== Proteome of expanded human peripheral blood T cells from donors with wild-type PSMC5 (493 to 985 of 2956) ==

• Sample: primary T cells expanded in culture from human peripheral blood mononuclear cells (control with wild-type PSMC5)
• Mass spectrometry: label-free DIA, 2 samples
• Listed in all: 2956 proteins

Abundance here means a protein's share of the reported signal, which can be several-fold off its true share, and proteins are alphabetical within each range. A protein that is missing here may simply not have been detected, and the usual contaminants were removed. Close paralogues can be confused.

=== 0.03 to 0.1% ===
• AHSA1 (Activator of 90 kDa heat shock protein ATPase homolog 1)
• ARL6IP5 (PRA1 family protein 3)
• ATP5MF (ATP synthase F(0) complex subunit f, mitochondrial)
• CARHSP1 (Calcium-regulated heat-stable protein 1)
• CAST (Calpastatin)
• COPB2 (Coatomer subunit beta')
• EIF4H (Eukaryotic translation initiation factor 4H)
• FAU (Ubiquitin-like FUBI-ribosomal protein eS30 fusion protein)
• GLRX3 (Glutaredoxin-3)
• HLA-A (HLA class I histocompatibility antigen, A alpha chain)
• IMMT (MICOS complex subunit MIC60)
• LSM8 (U6 snRNA-associated Sm-like protein LSm8)
• MANF (Mesencephalic astrocyte-derived neurotrophic factor)
• NUDC (Nuclear migration protein nudC)
• PGLS (6-phosphogluconolactonase)
• PPM1G (Protein phosphatase 1G)
• PSMC2 (26S proteasome regulatory subunit 7)
• PSME3 (Proteasome activator complex subunit 3)
• RPL13 (Large ribosomal subunit protein eL13)
• SF3B2 (Splicing factor 3B subunit 2)
• STK10 (Serine/threonine-protein kinase 10)
• TES (Testin)

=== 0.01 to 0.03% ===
• AARS1 (Alanine--tRNA ligase, cytoplasmic)
• ABHD14B (Putative protein-lysine deacylase ABHD14B)
• ACADM (Medium-chain specific acyl-CoA dehydrogenase, mitochondrial)
• ACAP1 (Arf-GAP with coiled-coil, ANK repeat and PH domain-containing protein 1)
• ACAT2 (Acetyl-CoA acetyltransferase, cytosolic)
• ACIN1 (Apoptotic chromatin condensation inducer in the nucleus)
• ACLY (ATP-citrate synthase)
• ACTL6A (Actin-like protein 6A)
• ADD1 (Alpha-adducin)
• ADD3 (Gamma-adducin)
• ADGRE5 (Adhesion G protein-coupled receptor E5)
• ADSS2 (Adenylosuccinate synthetase isozyme 2)
• AIFM1 (Apoptosis-inducing factor 1, mitochondrial)
• AIMP2 (Aminoacyl tRNA synthase complex-interacting multifunctional protein 2)
• AKR1B1 (Aldo-keto reductase family 1 member B1)
• AKR7A2 (Aflatoxin B1 aldehyde reductase member 2)
• ALDH16A1 (Aldehyde dehydrogenase family 16 member A1)
• ALYREF (THO complex subunit 4)
• ANKRD44 (Serine/threonine-protein phosphatase 6 regulatory ankyrin repeat subunit B)
• AP1B1 (AP-1 complex subunit beta-1)
• AP1M1 (AP-1 complex subunit mu-1)
• AP2B1 (AP-2 complex subunit beta)
• APBB1IP (Amyloid beta A4 precursor protein-binding family B member 1-interacting protein)
• API5 (Apoptosis inhibitor 5)
• APMAP (Adipocyte plasma membrane-associated protein)
• APOBEC3C (DNA dC->dU-editing enzyme APOBEC-3C)
• APOD (Apolipoprotein D)
• APOE (Apolipoprotein E)
• ARCN1 (Coatomer subunit delta)
• ARF4 (ADP-ribosylation factor 4)
• ARHGAP25 (Rho GTPase-activating protein 25)
• ARHGEF1 (Rho guanine nucleotide exchange factor 1)
• ARHGEF6 (Rho guanine nucleotide exchange factor 6)
• ATG3 (Ubiquitin-like-conjugating enzyme ATG3)
• ATP1A1 (Sodium/potassium-transporting ATPase subunit alpha-1)
• ATP1B3 (Sodium/potassium-transporting ATPase subunit beta-3)
• ATP5F1C (ATP synthase F(1) complex subunit gamma, mitochondrial)
• ATP5ME (ATP synthase F(0) complex subunit e, mitochondrial)
• ATP5MG (ATP synthase F(0) complex subunit g, mitochondrial)
• ATP5PB (ATP synthase peripheral stalk subunit b, mitochondrial)
• ATP5PO (ATP synthase peripheral stalk subunit OSCP, mitochondrial)
• ATP6V1B2 (V-type proton ATPase subunit B, brain isoform)
• ATP6V1E1 (V-type proton ATPase subunit E 1)
• ATP6V1F (V-type proton ATPase subunit F)
• BACC1 (BPTF-associated chromatin complex component 1)
• BCLAF1 (Bcl-2-associated transcription factor 1)
• BIN1 (Myc box-dependent-interacting protein 1)
• BLMH (Bleomycin hydrolase)
• BOLA2 (BolA-like protein 2)
• BPNT1 (3'(2'),5'-bisphosphate nucleotidase 1)
• BSG (Basigin)
• BTF3 (Transcription factor BTF3)
• BUB3 (Mitotic checkpoint protein BUB3)
• BZW1 (eIF5-mimic protein 2)
• C9orf78 (Splicing factor C9orf78)
• CAB39 (Calcium-binding protein 39)
• CANX (Calnexin)
• CAPRIN1 (Caprin-1)
• CAPZA2 (F-actin-capping protein subunit alpha-2)
• CASP1 (Caspase-1)
• CASP3 (Caspase-3)
• CAT (Catalase)
• CBX1 (Chromobox protein homolog 1)
• CBX5 (Chromobox protein homolog 5)
• CCAR1 (Cell division cycle and apoptosis regulator protein 1)
• CCS (Copper chaperone for superoxide dismutase)
• CD3E (T-cell surface glycoprotein CD3 epsilon chain)
• CD48 (CD48 antigen)
• CD5 (T-cell surface glycoprotein CD5)
• CD59 (CD59 glycoprotein)
• CDK1 (Cyclin-dependent kinase 1)
• CDV3 (Protein CDV3 homolog)
• CHMP4B (Charged multivesicular body protein 4b)
• CHP1 (Calcineurin B homologous protein 1)
• CLTB (Clathrin light chain B)
• CLU (Clusterin)
• CMPK1 (UMP-CMP kinase)
• CNDP2 (Cytosolic non-specific dipeptidase)
• CNPY2 (Protein canopy homolog 2)
• COPA (Coatomer subunit alpha)
• COPB1 (Coatomer subunit beta)
• COPE (Coatomer subunit epsilon)
• COPG1 (Coatomer subunit gamma-1)
• COPS4 (COP9 signalosome complex subunit 4)
• CPNE1 (Copine-1)
• CPNE3 (Copine-3)
• CRKL (Crk-like protein)
• CRLF3 (Cytokine receptor-like factor 3)
• CSE1L (Exportin-2)
• CSK (Tyrosine-protein kinase CSK)
• CSTF2 (Cleavage stimulation factor subunit 2)
• CTBP1 (C-terminal-binding protein 1)
• CTSS (Cathepsin S)
• CTSZ (Cathepsin Z)
• CYCS (Cytochrome c)
• CZIB (CXXC motif containing zinc binding protein)
• DCPS (m7GpppX diphosphatase)
• DCTN1 (Dynactin subunit 1)
• DDX1 (ATP-dependent RNA helicase DDX1)
• DDX39A (ATP-dependent RNA helicase DDX39A)
• DDX3X (ATP-dependent RNA helicase DDX3X)
• DDX46 (Probable ATP-dependent RNA helicase DDX46)
• DDX5 (Probable ATP-dependent RNA helicase DDX5)
• DDX6 (Probable ATP-dependent RNA helicase DDX6)
• DEF6 (Differentially expressed in FDCP 6 homolog)
• DEK (Protein DEK)
• DHX15 (ATP-dependent RNA helicase DHX15)
• DIAPH1 (Protein diaphanous homolog 1)
• DLAT (Dihydrolipoyllysine-residue acetyltransferase component of pyruvate dehydrogenase complex, mitochondrial)
• DLD (Dihydrolipoyl dehydrogenase, mitochondrial)
• DLST (Dihydrolipoyllysine-residue succinyltransferase component of 2-oxoglutarate dehydrogenase complex, mitochondrial)
• DNASE2 (Deoxyribonuclease-2-alpha)
• DNM1L (Dynamin-1-like protein)
• DNM2 (Dynamin-2)
• DNPH1 (5-hydroxymethyl-dUMP N-hydrolase)
• DOK2 (Docking protein 2)
• DPYSL2 (Dihydropyrimidinase-related protein 2)
• DSTN (Destrin)
• DYNC1LI1 (Cytoplasmic dynein 1 light intermediate chain 1)
• DYNLL2 (Dynein light chain 2, cytoplasmic)
• ECHS1 (Enoyl-CoA hydratase, mitochondrial)
• ECI1 (Enoyl-CoA delta isomerase 1, mitochondrial)
• EEF1E1 (Eukaryotic translation elongation factor 1 epsilon-1)
• EHD1 (EH domain-containing protein 1)
• EIF2S1 (Eukaryotic translation initiation factor 2 subunit 1)
• EIF2S3 (Eukaryotic translation initiation factor 2 subunit 3)
• EIF3C (Eukaryotic translation initiation factor 3 subunit C)
• EIF3D (Eukaryotic translation initiation factor 3 subunit D)
• EIF3E (Eukaryotic translation initiation factor 3 subunit E)
• EIF3H (Eukaryotic translation initiation factor 3 subunit H)
• EIF3L (Eukaryotic translation initiation factor 3 subunit L)
• EIF3M (Eukaryotic translation initiation factor 3 subunit M)
• EIF4A2 (Eukaryotic initiation factor 4A-II)
• EIF4B (Eukaryotic translation initiation factor 4B)
• EIF4E (Eukaryotic translation initiation factor 4E)
• EIF4G1 (Eukaryotic translation initiation factor 4 gamma 1)
• EIF6 (Eukaryotic translation initiation factor 6)
• ELMO1 (Engulfment and cell motility protein 1)
• ELOB (Elongin-B)
• ELOC (Elongin-C)
• EML2 (Echinoderm microtubule-associated protein-like 2)
• EML4 (Echinoderm microtubule-associated protein-like 4)
• ENOPH1 (Enolase-phosphatase E1)
• EPRS1 (Bifunctional glutamate/proline--tRNA ligase)
• ETF1 (Eukaryotic peptide chain release factor subunit 1)
• FAH (Fumarylacetoacetase)
• FAM98B (Protein FAM98B)
• FARSB (Phenylalanine--tRNA ligase beta subunit)
• FEN1 (Flap endonuclease 1)
• FH (Fumarate hydratase, mitochondrial)
• FKBP5 (Peptidyl-prolyl cis-trans isomerase FKBP5)
• FMNL1 (Formin-like protein 1)
• FNBP1 (Formin-binding protein 1)
• FYB1 (FYN-binding protein 1)
• G3BP1 (Ras GTPase-activating protein-binding protein 1)
• GALK1 (Galactokinase)
• GDI1 (Rab GDP dissociation inhibitor alpha)
• GET3 (ATPase GET3)
• GFPT1 (Glutamine--fructose-6-phosphate aminotransferase [isomerizing] 1)
• GGCT (Gamma-glutamylcyclotransferase)
• GGH (Gamma-glutamyl hydrolase)
• GIMAP4 (GTPase IMAP family member 4)
• GLIPR2 (Golgi-associated plant pathogenesis-related protein 1)
• GLOD4 (Glyoxalase domain-containing protein 4)
• GLRX5 (Glutaredoxin-related protein 5, mitochondrial)
• GLS (Glutaminase kidney isoform, mitochondrial)
• GMPPB (Mannose-1-phosphate guanylyltransferase catalytic subunit beta)
• GMPS (GMP synthase [glutamine-hydrolyzing])
• GNAI3 (Guanine nucleotide-binding protein G(i) subunit alpha-3)
• GNB1 (Guanine nucleotide-binding protein G(I)/G(S)/G(T) subunit beta-1)
• GNG2 (Guanine nucleotide-binding protein G(I)/G(S)/G(O) subunit gamma-2)
• GORASP2 (Golgi reassembly-stacking protein 2)
• GOT1 (Aspartate aminotransferase, cytoplasmic)
• GRAP2 (GRB2-related adapter protein 2)
• GRPEL1 (GrpE protein homolog 1, mitochondrial)
• GSPT2 (Eukaryotic peptide chain release factor GTP-binding subunit ERF3B)
• GSS (Glutathione synthetase)
• GUK1 (Guanylate kinase)
• GZMB (Granzyme B)
• H1-5 (Histone H1.5)
• HADH (Hydroxyacyl-coenzyme A dehydrogenase, mitochondrial)
• HADHA (Trifunctional enzyme subunit alpha, mitochondrial)
• HADHB (Trifunctional enzyme subunit beta, mitochondrial)
• HARS1 (Histidine--tRNA ligase, cytoplasmic)
• HCFC1 (Host cell factor 1)
• HDAC1 (Histone deacetylase 1)
• HEXA (Beta-hexosaminidase subunit alpha)
• HEXB (Beta-hexosaminidase subunit beta)
• HINT1 (Adenosine 5'-monophosphoramidase HINT1)
• HINT2 (Adenosine 5'-monophosphoramidase HINT2)
• HLA-DPB1 (HLA class II histocompatibility antigen, DP beta 1 chain)
• HLA-DQA1 (HLA class II histocompatibility antigen, DQ alpha 1 chain)
• HNRNPA0 (Heterogeneous nuclear ribonucleoprotein A0)
• HNRNPAB (Heterogeneous nuclear ribonucleoprotein A/B)
• HNRNPH2 (Heterogeneous nuclear ribonucleoprotein H2)
• HNRNPR (Heterogeneous nuclear ribonucleoprotein R)
• HNRNPUL1 (Heterogeneous nuclear ribonucleoprotein U-like protein 1)
• HTATSF1 (17S U2 SnRNP complex component HTATSF1)
• ICAM3 (Intercellular adhesion molecule 3)
• IDH1 (Isocitrate dehydrogenase [NADP] cytoplasmic)
• IDH3A (Isocitrate dehydrogenase [NAD] subunit alpha, mitochondrial)
• ILF3 (Interleukin enhancer-binding factor 3)
• IMPA1 (Inositol monophosphatase 1)
• IMPDH2 (Inosine-5'-monophosphate dehydrogenase 2)
• IPO5 (Importin-5)
• IPO7 (Importin-7)
• IQGAP1 (Ras GTPase-activating-like protein IQGAP1)
• ITGA4 (Integrin alpha-4)
• ITGAM (Integrin alpha-M)
• JPT2 (Jupiter microtubule associated homolog 2)
• KARS1 (Lysine--tRNA ligase)
• KCNAB2 (Voltage-gated potassium channel subunit beta-2)
• KPNA3 (Importin subunit alpha-4)
• LAMP1 (Lysosome-associated membrane glycoprotein 1)
• LAMP2 (Lysosome-associated membrane glycoprotein 2)
• LCK (Tyrosine-protein kinase Lck)
• LIMD2 (LIM domain-containing protein 2)
• LMAN2 (Vesicular integral-membrane protein VIP36)
• LPXN (Leupaxin)
• LSM2 (U6 snRNA-associated Sm-like protein LSm2)
• LSM6 (U6 snRNA-associated Sm-like protein LSm6)
• LTA4H (Leukotriene A-4 hydrolase)
• LUC7L2 (Putative RNA-binding protein Luc7-like 2)
• LYPLA1 (Acyl-protein thioesterase 1)
• M6PR (Cation-dependent mannose-6-phosphate receptor)
• MACROH2A1 (Core histone macro-H2A.1)
• MAN2B1 (Lysosomal alpha-mannosidase)
• MAP4 (Microtubule-associated protein 4)
• MARS1 (Methionine--tRNA ligase, cytoplasmic)
• MAT2A (S-adenosylmethionine synthase isoform type-2)
• MAT2B (Methionine adenosyltransferase 2 subunit beta)
• MCM2 (DNA replication licensing factor MCM2)
• MCM3 (DNA replication licensing factor MCM3)
• MCM4 (DNA replication licensing factor MCM4)
• MCM5 (DNA replication licensing factor MCM5)
• ME2 (NAD-dependent malic enzyme, mitochondrial)
• MT-CO2 (Cytochrome c oxidase subunit 2)
• MTAP (S-methyl-5'-thioadenosine phosphorylase)
• MYCBP (c-Myc-binding protein)
• MYO1F (Unconventional myosin-If)
• MZB1 (Marginal zone B- and B1-cell-specific protein)
• NAE1 (NEDD8-activating enzyme E1 regulatory subunit)
• NAGA (Alpha-N-acetylgalactosaminidase)
• NAGK (N-acetyl-D-glucosamine kinase)
• NAMPT (Nicotinamide phosphoribosyltransferase)
• NAP1L4 (Nucleosome assembly protein 1-like 4)
• NARS1 (Asparagine--tRNA ligase, cytoplasmic)
• NCAPH (Condensin complex subunit 2)
• NDRG1 (Protein NDRG1)
• NDUFAB1 (Acyl carrier protein, mitochondrial)
• NDUFS1 (NADH-ubiquinone oxidoreductase 75 kDa subunit, mitochondrial)
• NDUFS2 (NADH dehydrogenase [ubiquinone] iron-sulfur protein 2, mitochondrial)
• NDUFS8 (NADH dehydrogenase [ubiquinone] iron-sulfur protein 8, mitochondrial)
• NECAP2 (Adaptin ear-binding coat-associated protein 2)
• NFKB1 (Nuclear factor NF-kappa-B p105 subunit)
• NIPSNAP1 (Protein NipSnap homolog 1)
• NNT (NAD(P) transhydrogenase, mitochondrial)
• NPC2 (NPC intracellular cholesterol transporter 2)
• NPEPPS (Puromycin-sensitive aminopeptidase)
• NQO1 (NAD(P)H dehydrogenase [quinone] 1)
• NSFL1C (NSFL1 cofactor p47)
• NUDT1 (Oxidized purine nucleoside triphosphate hydrolase)
• NUP62 (Nuclear pore glycoprotein p62)
• OGDH (2-oxoglutarate dehydrogenase complex component E1)
• OLA1 (Obg-like ATPase 1)
• OPTN (Optineurin)
• OXCT1 (Succinyl-CoA:3-ketoacid coenzyme A transferase 1, mitochondrial)
• OXSR1 (Serine/threonine-protein kinase OSR1)
• PABPC1 (Polyadenylate-binding protein 1)
• PABPN1 (Polyadenylate-binding protein 2)
• PAFAH1B1 (Platelet-activating factor acetylhydrolase IB subunit beta)
• PAFAH1B2 (Platelet-activating factor acetylhydrolase IB subunit alpha2)
• PAXX (Protein PAXX)
• PBDC1 (Protein PBDC1)
• PCK2 (Phosphoenolpyruvate carboxykinase [GTP], mitochondrial)
• PCNP (PEST proteolytic signal-containing nuclear protein)
• PDCD10 (Programmed cell death protein 10)
• PDCD4 (Programmed cell death protein 4)
• PDCD5 (Programmed cell death protein 5)
• PDCD6 (Programmed cell death protein 6)
• PDHA1 (Pyruvate dehydrogenase E1 component subunit alpha, somatic form, mitochondrial)
• PDHB (Pyruvate dehydrogenase E1 component subunit beta, mitochondrial)
• PDXK (Pyridoxal kinase)
• PEPD (Xaa-Pro dipeptidase)
• PFAS (Phosphoribosylformylglycinamidine synthase)
• PFDN1 (Prefoldin subunit 1)
• PFDN2 (Prefoldin subunit 2)
• PFDN4 (Prefoldin subunit 4)
• PFDN6 (Prefoldin subunit 6)
• PFKM (ATP-dependent 6-phosphofructokinase, muscle type)
• PFKP (ATP-dependent 6-phosphofructokinase, platelet type)
• PGM2 (Phosphopentomutase)
• PHGDH (D-3-phosphoglycerate dehydrogenase)
• PIN1 (Peptidyl-prolyl cis-trans isomerase NIMA-interacting 1)
• PLPBP (Pyridoxal phosphate homeostasis protein)
• PML (Protein PML)
• PPID (Peptidyl-prolyl cis-trans isomerase D)
• PPP1CA (Serine/threonine-protein phosphatase PP1-alpha catalytic subunit)
• PPP1R12A (Protein phosphatase 1 regulatory subunit 12A)
• PPP1R7 (Protein phosphatase 1 regulatory subunit 7)
• PPP6R1 (Serine/threonine-protein phosphatase 6 regulatory subunit 1)
• PRDX4 (Peroxiredoxin-4)
• PREP (Prolyl endopeptidase)
• PRKAR1A (cAMP-dependent protein kinase type I-alpha regulatory subunit)
• PRKCB (Protein kinase C beta type)
• PRRC1 (Protein PRRC1)
• PSAT1 (Phosphoserine aminotransferase)
• PSMB6 (Proteasome subunit beta type-6)
• PSMC4 (26S proteasome regulatory subunit 6B)
• PSMC5 (26S proteasome regulatory subunit 8)
• PSMC6 (26S proteasome regulatory subunit 10B)
• PSMD12 (26S proteasome non-ATPase regulatory subunit 12)
• PSMD14 (26S proteasome non-ATPase regulatory subunit 14)
• PSMD4 (26S proteasome non-ATPase regulatory subunit 4)
• PSMD5 (26S proteasome non-ATPase regulatory subunit 5)
• PSMD6 (26S proteasome non-ATPase regulatory subunit 6)
• PSMD7 (26S proteasome non-ATPase regulatory subunit 7)
• PSMD8 (26S proteasome non-ATPase regulatory subunit 8)
• PSMD9 (26S proteasome non-ATPase regulatory subunit 9)
• PSPC1 (Paraspeckle component 1)
• PTPA (Serine/threonine-protein phosphatase 2A activator)
• PTPN1 (Tyrosine-protein phosphatase non-receptor type 1)
• PTPN6 (Tyrosine-protein phosphatase non-receptor type 6)
• PTPN7 (Tyrosine-protein phosphatase non-receptor type 7)
• PUF60 (Poly(U)-binding-splicing factor PUF60)
• PXN (Paxillin)
• QARS1 (Glutamine--tRNA ligase)
• RAB5C (Ras-related protein Rab-5C)
• RAB8A (Ras-related protein Rab-8A)
• RAB8B (Ras-related protein Rab-8B)
• RAD21 (Double-strand-break repair protein rad21 homolog)
• RAD23A (UV excision repair protein RAD23 homolog A)
• RALY (RNA-binding protein Raly)
• RANGAP1 (Ran GTPase-activating protein 1)
• RAP1A (Ras-related protein Rap-1A)
• RARS1 (Arginine--tRNA ligase, cytoplasmic)
• RBBP4 (Histone-binding protein RBBP4)
• RBBP7 (Histone-binding protein RBBP7)
• RBM12 (RNA-binding protein 12)
• RBM3 (RNA-binding protein 3)
• RBM39 (RNA-binding protein 39)
• RCC2 (Protein RCC2)
• RCSD1 (CapZ-interacting protein)
• RECQL (ATP-dependent DNA helicase Q1)
• RNPEP (Aminopeptidase B)
• RPA2 (Replication protein A 32 kDa subunit)
• RPL10A (Large ribosomal subunit protein uL1)
• RPL13A (Large ribosomal subunit protein uL13)
• RPL17 (Large ribosomal subunit protein uL22)
• RPL18 (Large ribosomal subunit protein eL18)
• RPL18A (Large ribosomal subunit protein eL20)
• RPL21 (Large ribosomal subunit protein eL21)
• RPL23 (Large ribosomal subunit protein uL14)
• RPL23A (Large ribosomal subunit protein uL23)
• RPL27 (Large ribosomal subunit protein eL27)
• RPL3 (Large ribosomal subunit protein uL3)
• RPL31 (Large ribosomal subunit protein eL31)
• RPL35A (Large ribosomal subunit protein eL33)
• RPL6 (Large ribosomal subunit protein eL6)
• RPL7 (Large ribosomal subunit protein uL30)
• RPL8 (Large ribosomal subunit protein uL2)
• RPN2 (Dolichyl-diphosphooligosaccharide--protein glycosyltransferase subunit 2)
• RPS11 (Small ribosomal subunit protein uS17)
• RPS13 (Small ribosomal subunit protein uS15)
• RPS17 (Small ribosomal subunit protein eS17)
• RPS20 (Small ribosomal subunit protein uS10)
• RPS23 (Small ribosomal subunit protein uS12)
• RPS6 (Small ribosomal subunit protein eS6)
• RPS9 (Small ribosomal subunit protein uS4)
• RRM2 (Ribonucleoside-diphosphate reductase subunit M2)
• RTCB (RNA-splicing ligase RtcB homolog)
• RTRAF (RNA transcription, translation and transport factor protein)
• S100P (Protein S100-P)
• SAE1 (SUMO-activating enzyme subunit 1)
• SAFB (Scaffold attachment factor B1)
• SAP18 (Histone deacetylase complex subunit SAP18)
• SARNP (SAP domain-containing ribonucleoprotein)
• SARS1 (Serine--tRNA ligase, cytoplasmic)
• SDF2L1 (Stromal cell-derived factor 2-like protein 1)
• SEC13 (Protein SEC13 homolog)
• SEC23B (Protein transport protein Sec23B)
• SEC24C (Protein transport protein Sec24C)
• SELENOF (Selenoprotein F)
• SEPHS1 (Selenide, water dikinase 1)
• SEPTIN7 (Septin-7)
• SERPINB9 (Serpin B9)
• SF1 (Splicing factor 1)
• SF3A1 (Splicing factor 3A subunit 1)
• SF3B4 (Splicing factor 3B subunit 4)
• SF3B5 (Splicing factor 3B subunit 5)
• SF3B6 (Splicing factor 3B subunit 6)
• SGTA (Small glutamine-rich tetratricopeptide repeat-containing protein alpha)
• SH2D1A (SH2 domain-containing protein 1A)
• SH3KBP1 (SH3 domain-containing kinase-binding protein 1)
• SIT1 (Signaling threshold-regulating transmembrane adapter 1)
• SLC25A11 (Mitochondrial 2-oxoglutarate/malate carrier protein)
• SLC25A24 (Mitochondrial adenyl nucleotide antiporter SLC25A24)
• SLC25A3 (Solute carrier family 25 member 3)
• SLIRP (SRA stem-loop-interacting RNA-binding protein, mitochondrial)
• SMAP2 (Stromal membrane-associated protein 2)
• SNRNP200 (U5 small nuclear ribonucleoprotein 200 kDa helicase)
• SNRNP40 (U5 small nuclear ribonucleoprotein 40 kDa protein)
• SNRNP70 (U1 small nuclear ribonucleoprotein 70 kDa)
• SNRPA1 (U2 small nuclear ribonucleoprotein A')
• SNRPD1 (Small nuclear ribonucleoprotein Sm D1)
• SNX1 (Sorting nexin-1)
• SNX2 (Sorting nexin-2)
• SON (Protein SON)
• SPCS3 (Signal peptidase complex subunit 3)
• SPN (Leukosialin)
• SPTAN1 (Spectrin alpha chain, non-erythrocytic 1)
• SRM (Spermidine synthase)
• SRRM2 (Serine/arginine repetitive matrix protein 2)
• SRRT (Serrate RNA effector molecule homolog)
• SRSF10 (Serine/arginine-rich splicing factor 10)
• SRSF5 (Serine/arginine-rich splicing factor 5)
• SRSF6 (Serine/arginine-rich splicing factor 6)
• SSB (Lupus La protein)
• STK24 (Serine/threonine-protein kinase 24)
• STOML2 (Stomatin-like protein 2, mitochondrial)
• STRAP (Serine-threonine kinase receptor-associated protein)
• SUCLG2 (Succinate--CoA ligase [GDP-forming] subunit beta, mitochondrial)
• SUGT1 (Protein SGT1 homolog)
• SUPT16H (FACT complex subunit SPT16)
• SUPT5H (Transcription elongation factor SPT5)
• SURF4 (Surfeit locus protein 4)
• SYNCRIP (Heterogeneous nuclear ribonucleoprotein Q)
• SYPL1 (Synaptophysin-like protein 1)
• TAF15 (TATA-binding protein-associated factor 2N)
• TARDBP (TAR DNA-binding protein 43)
• TARS1 (Threonine--tRNA ligase 1, cytoplasmic)
• TMED10 (Transmembrane emp24 domain-containing protein 10)
• TMED2 (Transmembrane emp24 domain-containing protein 2)
• TMED5 (Transmembrane emp24 domain-containing protein 5)
• TMED7 (Transmembrane emp24 domain-containing protein 7)
• TMSB10 (Thymosin beta-10)
• TNPO1 (Transportin-1)
• TOMM22 (Mitochondrial import receptor subunit TOM22 homolog)
• TOR1AIP1 (Torsin-1A-interacting protein 1)
• TPR (Nucleoprotein TPR)
• TRA2A (Transformer-2 protein homolog alpha)
• TRAC (T cell receptor alpha chain constant)
• TRADD (Tumor necrosis factor receptor type 1-associated DEATH domain protein)
• TRAP1 (Heat shock protein 75 kDa, mitochondrial)
• TSN (Translin)
• TWF2 (Twinfilin-2)
• TXNDC5 (Thioredoxin domain-containing protein 5)
• TXNL1 (Thioredoxin-like protein 1)
• UBA2 (SUMO-activating enzyme subunit 2)
• UBE2A (Ubiquitin-conjugating enzyme E2 A)
• UBE2I (SUMO-conjugating enzyme UBC9)
• UBE2K (Ubiquitin-conjugating enzyme E2 K)
• UBE2M (NEDD8-conjugating enzyme Ubc12)
• UBE2V2 (Ubiquitin-conjugating enzyme E2 variant 2)
• UBQLN1 (Ubiquilin-1)
• UCHL5 (Ubiquitin carboxyl-terminal hydrolase isozyme L5)
• UFC1 (Ubiquitin-fold modifier-conjugating enzyme 1)
• UFM1 (Ubiquitin-fold modifier 1)
• UGGT1 (UDP-glucose:glycoprotein glucosyltransferase 1)
• UQCRB (Cytochrome b-c1 complex subunit 7)
• UQCRC2 (Cytochrome b-c1 complex subunit 2, mitochondrial)
• UQCRH (Cytochrome b-c1 complex subunit 6, mitochondrial)
• USO1 (General vesicular transport factor p115)
• USP7 (Ubiquitin carboxyl-terminal hydrolase 7)
• VCL (Vinculin)
• VPS29 (Vacuolar protein sorting-associated protein 29)
• WIPF1 (WAS/WASL-interacting protein family member 1)
• XPO1 (Exportin-1)
• YBX1 (Y-box-binding protein 1)
• ZNF207 (BUB3-interacting and GLEBS motif-containing protein ZNF207)
• ZRANB2 (Zinc finger Ran-binding domain-containing protein 2)